== 60S ribosomal protein L23 (LOC100306699) in Glycine max [C6T0H9] ==

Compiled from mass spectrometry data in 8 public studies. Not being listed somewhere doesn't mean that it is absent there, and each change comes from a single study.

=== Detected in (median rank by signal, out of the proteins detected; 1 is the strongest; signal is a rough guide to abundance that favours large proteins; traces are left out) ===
- radicle  no. 120 of 3100 (1 study)
- alternative protein food  no. 220 of 4300 (1 study)
- root  no. 300 of 5500 (1 study)
- seed  no. 330 of 3500 (1 study)
- miso (microbial community with Glycine max)  no. 190 of 1200 (1 study)
- tofu  no. 210 of 1300 (1 study)
- tempeh (microbial community with Glycine max)  no. 230 of 1100 (1 study)
- leaf  no. 570 of 1900 (3 studies, 420 to 1000)